## Glycine max LOC100811755 – Glutamine cyclotransferase [I1L317]

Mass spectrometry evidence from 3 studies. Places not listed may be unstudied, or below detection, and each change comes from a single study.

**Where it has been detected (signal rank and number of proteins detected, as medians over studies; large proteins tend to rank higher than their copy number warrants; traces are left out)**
* root: no. 2400 of 5500 (1 study)
* alternative protein food: no. 2400 of 4300 (1 study)
* leaf: no. 3300 of 7200 (1 study)